## PA1831 Histidine phosphatase family protein, Pseudomonas aeruginosa [Q9I2R4]

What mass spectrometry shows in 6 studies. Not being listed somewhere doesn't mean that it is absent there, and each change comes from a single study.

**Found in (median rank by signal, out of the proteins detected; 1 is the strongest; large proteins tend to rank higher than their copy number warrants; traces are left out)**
- cultured cells (Pseudomonas aeruginosa with Pseudomonas phage WCHPA-P1); #1800 of 3400 (1 study)
- cultured cells; #2000 of 3800 (5 studies, 1800 to 2800)
- cultured cells (Pseudomonas aeruginosa with Pseudomonas phage phiKZ); #2200 of 3300 (1 study)

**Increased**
- Pseudomonas aeruginosa PAO1 cells | 10 µM D3 vs DMSO | 1.5x (n=4)

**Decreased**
- Pseudomonas aeruginosa clinical isolate LESB58 grown in cation-adjusted Mueller-Hinton broth | hydrogen peroxide (2 h) vs untreated 2 h control | 6.5x (n=4)
- Pseudomonas aeruginosa clinical isolate LESB58 grown in cation-adjusted Mueller-Hinton broth | carbenicillin (4 h) vs untreated 4 h control | 4.7x (n=4)